**VIT_07s0104g00610 (Glutamine synthetase) in Vitis vinifera [D7TPA2]**

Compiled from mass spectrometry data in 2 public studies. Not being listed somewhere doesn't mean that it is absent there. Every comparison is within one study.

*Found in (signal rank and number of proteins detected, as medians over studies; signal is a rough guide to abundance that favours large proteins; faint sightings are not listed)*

leaf	rank 88 of 2900 (1 study)
leaf (Vitis vinifera with Grapevine red blotch virus)	rank 100 of 3000 (1 study)
young leaf	rank 100 of 2400 (1 study)
young leaf (Vitis vinifera with Grapevine red blotch virus)	rank 120 of 2400 (1 study)

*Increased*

veraison vs pre-veraison — berry mesocarp of Niagara Rosada grapevine — quantified only in Veraison (n=3)
post-veraison vs pre-veraison — berry mesocarp of Niagara Rosada grapevine — quantified only in Post-veraison (n=3)
post-veraison vs veraison — berry mesocarp of Niagara Rosada grapevine — 3.3x (n=3)